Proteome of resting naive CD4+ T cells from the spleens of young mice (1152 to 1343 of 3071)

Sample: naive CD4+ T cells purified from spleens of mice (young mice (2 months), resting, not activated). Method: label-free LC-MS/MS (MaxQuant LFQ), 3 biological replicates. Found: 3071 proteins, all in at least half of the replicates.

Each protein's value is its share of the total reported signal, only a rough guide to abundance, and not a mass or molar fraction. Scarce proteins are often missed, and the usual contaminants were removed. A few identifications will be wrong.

1152. Core-binding factor subunit beta (Cbfb) [Q08024]; 74 ppm
1153. Proteasome subunit beta type-7 (Psmb7) [P70195]; 74 ppm
1154. Plakophilin-1 (Pkp1) [P97350]; 74 ppm, detected in 2 of 3
1155. Jupiter microtubule associated homolog 1 (Jpt1) [P97825]; 74 ppm
1156. Nuclear pore complex protein Nup133 (Nup133) [Q8R0G9]; 74 ppm
1157. Presequence protease, mitochondrial (Pitrm1) [Q8K411]; 74 ppm
1158. 3-ketoacyl-CoA thiolase A, peroxisomal (Acaa1a) [Q921H8]; 74 ppm
1159. Isoleucine--tRNA ligase, mitochondrial (Iars2) [Q8BIJ6]; 73 ppm
1160. Splicing factor 3B subunit 4 (Sf3b4) [Q8QZY9]; 73 ppm
1161. Transcriptional repressor protein YY1 (Yy1) [Q00899]; 73 ppm
1162. Serine/threonine-protein kinase 38 (Stk38) [Q91VJ4]; 73 ppm
1163. Sacsin (Sacs) [Q9JLC8]; 73 ppm
1164. Signal recognition particle subunit SRP68 (Srp68) [Q8BMA6]; 73 ppm
1165. Nucleobindin-1 (Nucb1) [Q02819]; 73 ppm
1166. Partner of Y14 and mago (Pym1) [Q8CHP5]; 73 ppm
1167. Mannosyl-oligosaccharide glucosidase (Mogs) [Q80UM7]; 73 ppm
1168. Constitutive coactivator of PPAR-gamma-like protein 1 (FAM120A) [Q6A0A9]; 73 ppm
1169. Dolichyl-diphosphooligosaccharide--protein glycosyltransferase subunit STT3A (Stt3a) [P46978]; 72 ppm
1170. Luc7-like protein 3 (Luc7l3) [Q5SUF2]; 72 ppm
1171. 26S proteasome non-ATPase regulatory subunit 8 (Psmd8) [Q9CX56]; 72 ppm
1172. Telomerase RNA component interacting RNase (Trir) [Q9D735]; 72 ppm
1173. Selenide, water dikinase 1 (Sephs1) [Q8BH69]; 72 ppm
1174. Sec24-related gene family, member C (S. cerevisiae) OS (Sec24c) [G3X972]; 72 ppm
1175. Ubiquitin carboxyl-terminal hydrolase 38 (Usp38) [Q8BW70]; 72 ppm
1176. Glycerol-3-phosphate dehydrogenase, mitochondrial (Gpd2) [Q64521]; 71 ppm
1177. Rho guanine nucleotide exchange factor 6 (Arhgef6) [Q8K4I3]; 71 ppm
1178. E3 ubiquitin-protein ligase RNF213 (Rnf213) [E9Q555]; 71 ppm
1179. SH2 domain-containing protein 1A (Sh2d1a) [O88890]; 71 ppm
1180. Double-strand-break repair protein rad21 homolog (Rad21) [Q61550]; 71 ppm
1181. N-acetylgalactosamine kinase (Galk2) [Q68FH4]; 71 ppm
1182. Transcriptional activator protein Pur-alpha (Pura) [P42669]; 70 ppm
1183. DNA fragmentation factor subunit alpha (Dffa) [O54786]; 70 ppm
1184. Protein RRP5 homolog (Pdcd11) [Q6NS46]; 70 ppm
1185. Zinc finger CCCH-type antiviral protein 1 (Zc3hav1) [Q3UPF5]; 70 ppm
1186. Interferon-induced 35 kDa protein homolog (Ifi35) [Q9D8C4]; 70 ppm
1187. Small ribosomal subunit protein mS27 (Mrps27) [Q8BK72]; 70 ppm
1188. Ribosomal oxygenase 2 (Riox2) [Q8CD15]; 70 ppm
1189. Ras GTPase-activating protein 3 (Rasa3) [Q60790]; 70 ppm
1190. Calumenin (Calu) [O35887]; 70 ppm
1191. Pumilio homolog 3 (Pum3) [Q8BKS9]; 69 ppm
1192. Large ribosomal subunit protein eL39 (Rpl39) [P62892]; 69 ppm
1193. Filamin-B (Flnb) [Q80X90]; 69 ppm
1194. Cathepsin B (Ctsb) [P10605]; 69 ppm
1195. Eukaryotic translation initiation factor 4 gamma 2 (Eif4g2) [Q62448]; 69 ppm
1196. Cytoplasmic dynein 1 light intermediate chain 1 (Dync1li1) [Q8R1Q8]; 69 ppm
1197. General transcription factor II-I (Gtf2i) [Q9ESZ8]; 69 ppm
1198. Ribose-phosphate pyrophosphokinase 2 (Prps2) [Q9CS42]; 69 ppm
1199. SAFB-like transcription modulator (Sltm) [Q8CH25]; 69 ppm
1200. Pyrroline-5-carboxylate reductase 2 (Pycr2) [Q922Q4]; 69 ppm
1201. Rho GTPase-activating protein 15 (Arhgap15) [Q811M1]; 69 ppm
1202. Medium-chain specific acyl-CoA dehydrogenase, mitochondrial (Acadm) [P45952]; 68 ppm
1203. MOB kinase activator 1A (Mob1a) [Q921Y0]; 68 ppm
1204. Translin-associated protein X (Tsnax) [Q9QZE7]; 68 ppm
1205. Copine-3 (Cpne3) [Q8BT60]; 68 ppm
1206. Inositol-3-phosphate synthase 1 (Isyna1) [Q9JHU9]; 67 ppm
1207. Serine/threonine-protein kinase WNK1 (Wnk1) [P83741]; 67 ppm
1208. Programmed cell death protein 5 (Pdcd5) [P56812]; 67 ppm
1209. Acyl-protein thioesterase 1 (Lypla1) [P97823]; 67 ppm
1210. Signal transducer and activator of transcription 5B (Stat5b) [P42232]; 67 ppm
1211. Sterol carrier protein 2 (Scp2) [P32020]; 67 ppm
1212. Serine/threonine-protein phosphatase 2A 56 kDa regulatory subunit alpha isoform (Ppp2r5a) [Q6PD03]; 67 ppm
1213. Protein kinase C beta type (Prkcb) [P68404]; 67 ppm
1214. Lon protease homolog, mitochondrial (Lonp1) [Q8CGK3]; 66 ppm
1215. Leucine-rich repeat-containing protein 59 (Lrrc59) [Q922Q8]; 66 ppm
1216. Ribosome biogenesis protein WDR12 (Wdr12) [Q9JJA4]; 66 ppm
1217. Echinoderm microtubule-associated protein-like 4 (Eml4) [Q3UMY5]; 66 ppm
1218. Ras-related protein Rab-21 (Rab21) [P35282]; 66 ppm
1219. ATP-dependent RNA helicase DDX18 (Ddx18) [Q8K363]; 66 ppm
1220. Protein transport protein Sec23B (Sec23b) [Q9D662]; 66 ppm
1221. Acyl carrier protein, mitochondrial (Ndufab1) [Q9CR21]; 66 ppm
1222. Heterogeneous nuclear ribonucleoprotein H2 (Hnrnph2) [P70333]; 66 ppm
1223. Capping protein, Arp2/3 and myosin-I linker protein 2 (Carmil2) [Q3V3V9]; 66 ppm
1224. Aminopeptidase B (Rnpep) [Q8VCT3]; 66 ppm
1225. Ig-like domain-containing protein OS (Trbc1) [A0A075B5J3]; 65 ppm
1226. Endoplasmic reticulum resident protein 44 (Erp44) [Q9D1Q6]; 65 ppm
1227. Probable rRNA-processing protein EBP2 (Ebna1bp2) [Q9D903]; 64 ppm
1228. Eukaryotic translation initiation factor 4E (Eif4e) [P63073]; 64 ppm
1229. H/ACA ribonucleoprotein complex subunit 3 (Nop10) [Q9CQS2]; 64 ppm
1230. Vesicle-trafficking protein SEC22b (Sec22b) [O08547]; 64 ppm
1231. Stathmin (Stmn1) [P54227]; 64 ppm
1232. 26S proteasome non-ATPase regulatory subunit 14 (Psmd14) [O35593]; 64 ppm
1233. 3-hydroxyisobutyryl-CoA hydrolase, mitochondrial (Hibch) [Q8QZS1]; 64 ppm
1234. Tubulin-specific chaperone A (Tbca) [P48428]; 64 ppm
1235. Transcription factor A, mitochondrial (Tfam) [P40630]; 64 ppm
1236. Very-long-chain (3R)-3-hydroxyacyl-CoA dehydratase 3 (Hacd3) [Q8K2C9]; 64 ppm
1237. Beta-hexosaminidase subunit beta (Hexb) [P20060]; 64 ppm
1238. Surfeit locus protein 4 (Surf4) [Q64310]; 64 ppm
1239. Ornithine aminotransferase, mitochondrial (Oat) [P29758]; 63 ppm
1240. Mitochondrial import inner membrane translocase subunit Tim8 A (Timm8a1) [Q9WVA2]; 63 ppm
1241. Omega-amidase NIT2 (Nit2) [Q9JHW2]; 63 ppm
1242. AP-2 complex subunit alpha-1 (Ap2a1) [P17426]; 63 ppm
1243. Isovaleryl-CoA dehydrogenase, mitochondrial (Ivd) [Q9JHI5]; 63 ppm
1244. Parathymosin (Ptms) [Q9D0J8]; 63 ppm
1245. Serine/threonine-protein kinase OSR1 (Oxsr1) [Q6P9R2]; 62 ppm
1246. Stromal interaction molecule 1 (Stim1) [P70302]; 62 ppm
1247. Actin-related protein 2/3 complex subunit 5-like protein (Arpc5l) [Q9D898]; 62 ppm
1248. Thioredoxin domain-containing protein 17 (Txndc17) [Q9CQM5]; 62 ppm
1249. Emerin (Emd) [O08579]; 62 ppm
1250. Protein flightless-1 homolog (Flii) [Q9JJ28]; 61 ppm
1251. CD2-associated protein (Cd2ap) [Q9JLQ0]; 61 ppm
1252. Septin-2 (Septin2) [P42208]; 61 ppm
1253. Cell division cycle and apoptosis regulator protein 1 (Ccar1) [Q8CH18]; 61 ppm
1254. Ubiquitin carboxyl-terminal hydrolase isozyme L5 (Uchl5) [Q9WUP7]; 61 ppm
1255. NEDD8-conjugating enzyme Ubc12 (Ube2m) [P61082]; 61 ppm
1256. GrpE protein homolog 1, mitochondrial (Grpel1) [Q99LP6]; 60 ppm
1257. Actin-binding protein WASF2 (Wasf2) [Q8BH43]; 60 ppm
1258. Peptidyl-prolyl cis-trans isomerase FKBP5 (Fkbp5) [Q64378]; 60 ppm
1259. Guanylate-binding protein 7 (Gbp7) [Q91Z40]; 60 ppm
1260. Complex I assembly factor ACAD9, mitochondrial (Acad9) [Q8JZN5]; 60 ppm
1261. Cytosol aminopeptidase (Lap3) [Q9CPY7]; 60 ppm
1262. A-kinase anchor protein 8 (Akap8) [Q9DBR0]; 60 ppm
1263. Splicing factor 3B subunit 5 (Sf3b5) [Q923D4]; 60 ppm
1264. Farnesyl pyrophosphate synthase (Fdps) [Q920E5]; 60 ppm
1265. Dynactin subunit 2 (Dctn2) [Q99KJ8]; 59 ppm
1266. Switch-associated protein 70 (Swap70) [Q6A028]; 59 ppm
1267. Signal peptidase complex subunit 3 (Spcs3) [Q6ZWQ7]; 59 ppm
1268. Complement component 1 Q subcomponent-binding protein, mitochondrial (C1qbp) [O35658]; 59 ppm
1269. Methionine aminopeptidase 2 (Metap2) [O08663]; 59 ppm
1270. Putative adenosylhomocysteinase 3 (Ahcyl2) [Q68FL4]; 59 ppm
1271. Uridine 5'-monophosphate synthase (Umps) [P13439]; 59 ppm
1272. GTP-binding protein 1 (Gtpbp1) [O08582]; 59 ppm
1273. ATP-dependent RNA helicase DDX42 (Ddx42) [Q810A7]; 59 ppm
1274. Cleavage stimulation factor subunit 2 (Cstf2) [Q8BIQ5]; 58 ppm
1275. Aldo-keto reductase family 1, member B10 (aldose reductase) OS (Akr1b10) [G5E895]; 58 ppm
1276. Cytoplasmic aconitate hydratase (Aco1) [P28271]; 58 ppm
1277. BolA-like protein 2 (Bola2) [Q8BGS2]; 58 ppm
1278. Differentially expressed in FDCP 6 (Def6) [Q8C2K1]; 58 ppm
1279. V-type proton ATPase subunit B, brain isoform (Atp6v1b2) [P62814]; 58 ppm
1280. Galactokinase (Galk1) [Q9R0N0]; 58 ppm
1281. GTPase IMAP family member 8 (Gimap8) [Q75N62]; 58 ppm
1282. Calcium/calmodulin-dependent protein kinase type II subunit delta (Camk2d) [Q6PHZ2]; 58 ppm
1283. HEAT repeat-containing 1 OS (Heatr1) [G3X9B1]; 58 ppm
1284. Protein-L-isoaspartate(D-aspartate) O-methyltransferase (Pcmt1) [P23506]; 58 ppm
1285. ATPase family gene 2 protein homolog A (Afg2a) [Q3UMC0]; 58 ppm
1286. Mitochondrial amidoxime reducing component 2 (Mtarc2) [Q922Q1]; 58 ppm
1287. DNA mismatch repair protein Msh2 (Msh2) [P43247]; 58 ppm
1288. Serine/threonine-protein phosphatase 2A 65 kDa regulatory subunit A beta isoform (Ppp2r1b) [Q7TNP2]; 57 ppm
1289. AP-1 complex subunit gamma-1 (Ap1g1) [P22892]; 57 ppm
1290. Eukaryotic translation initiation factor 2A (Eif2a) [Q8BJW6]; 57 ppm
1291. DnaJ homolog subfamily B member 1 (Dnajb1) [Q9QYJ3]; 57 ppm
1292. ATP synthase F(0) complex subunit k, mitochondrial (Atp5mk) [Q78IK2]; 57 ppm
1293. Fatty-acid amide hydrolase 1 (Faah) [O08914]; 57 ppm
1294. Serine/arginine repetitive matrix protein 1 (Srrm1) [Q52KI8]; 57 ppm
1295. Dynactin subunit 1 (Dctn1) [O08788]; 57 ppm
1296. Oligoribonuclease, mitochondrial (Rexo2) [Q9D8S4]; 57 ppm
1297. Dedicator of cytokinesis protein 10 (Dock10) [Q8BZN6]; 57 ppm
1298. Phosphoserine phosphatase (Psph) [Q99LS3]; 57 ppm
1299. Protein diaphanous homolog 1 (Diaph1) [O08808]; 57 ppm
1300. Protein SON (Son) [Q9QX47]; 57 ppm
1301. Ubiquitin-associated protein 2-like (Ubap2l) [Q80X50]; 57 ppm
1302. EF-hand domain-containing protein D2 (Efhd2) [Q9D8Y0]; 57 ppm
1303. Enhancer of mRNA-decapping protein 4 (Edc4) [Q3UJB9]; 57 ppm
1304. Proteasome activator complex subunit 3 (Psme3) [P61290]; 56 ppm
1305. Sorting nexin-5 (Snx5) [Q9D8U8]; 56 ppm
1306. Protein-tyrosine kinase 2-beta (Ptk2b) [Q9QVP9]; 56 ppm
1307. Xaa-Pro dipeptidase (Pepd) [Q11136]; 56 ppm
1308. mRNA export factor (Rae1) [Q8C570]; 56 ppm
1309. NADPH--cytochrome P450 reductase (Por) [P37040]; 56 ppm
1310. Serine/threonine-protein kinase VRK3 (Vrk3) [Q8K3G5]; 56 ppm
1311. B-cell lymphoma/leukemia 11B (Bcl11b) [Q99PV8]; 56 ppm
1312. Ataxin-2-like protein (Atxn2l) [Q7TQH0]; 56 ppm
1313. Protein Red (Ik) [Q9Z1M8]; 55 ppm
1314. Uncharacterized protein FLJ45252 homolog (Q6PIU9); 55 ppm
1315. Haloacid dehalogenase-like hydrolase domain-containing 5 (Hdhd5) [Q91WM2]; 55 ppm
1316. Zinc-regulated GTPase metalloprotein activator 1 (Zng1) [Q8VEH6]; 55 ppm
1317. Tudor-interacting repair regulator protein (Nudt16l1) [Q8VHN8]; 55 ppm
1318. NAD(P)H-hydrate epimerase (Naxe) [Q8K4Z3]; 55 ppm
1319. Immunity-related GTPase family M protein 1 (Irgm1) [Q60766]; 55 ppm
1320. Z-DNA-binding protein 1 (Zbp1) [Q9QY24]; 55 ppm
1321. Protein PRRC2C (Prrc2c) [Q3TLH4]; 55 ppm
1322. Glycerol-3-phosphate dehydrogenase 1-like protein (Gpd1l) [Q3ULJ0]; 55 ppm
1323. Guanine nucleotide-binding protein G(i) subunit alpha-3 (Gnai3) [Q9DC51]; 55 ppm
1324. Transcription factor p65 (Rela) [Q04207]; 55 ppm
1325. Dedicator of cytokinesis protein 11 (Dock11) [A2AF47]; 54 ppm
1326. RNA helicase aquarius (Aqr) [Q8CFQ3]; 54 ppm
1327. Pre-mRNA-splicing factor SPF27 (Bcas2) [Q9D287]; 54 ppm
1328. WW domain-binding protein 11 (Wbp11) [Q923D5]; 54 ppm
1329. Arginine and glutamate-rich protein 1 (Arglu1) [Q3UL36]; 54 ppm
1330. Dihydropteridine reductase (Qdpr) [Q8BVI4]; 54 ppm
1331. Atlastin-3 (Atl3) [Q91YH5]; 54 ppm
1332. PDZ domain-containing protein OS (Ahnak) [E9Q616]; 54 ppm
1333. DNA mismatch repair protein Msh6 (Msh6) [P54276]; 54 ppm
1334. CTP synthase 1 (Ctps1) [P70698]; 54 ppm
1335. Sorting nexin-12 (Snx12) [O70493]; 54 ppm
1336. U6 snRNA-associated Sm-like protein LSm7 (Lsm7) [Q9CQQ8]; 54 ppm
1337. Dipeptidyl peptidase 1 (Ctsc) [P97821]; 54 ppm
1338. Sarcoplasmic/endoplasmic reticulum calcium ATPase 2 (Atp2a2) [O55143]; 53 ppm
1339. Sorting nexin-3 (Snx3) [O70492]; 53 ppm
1340. TAF15 RNA polymerase II, TATA box binding protein (TBP)-associated factor OS (Taf15) [Q8BQ46]; 53 ppm
1341. GOLD domain-containing protein OS (Tmed7) [D3YZZ5]; 53 ppm
1342. Beta-1,4 N-acetylgalactosaminyltransferase 1 (B4galnt1) [Q09200]; 53 ppm
1343. CCR4-NOT transcription complex subunit 1 (Cnot1) [Q6ZQ08]; 53 ppm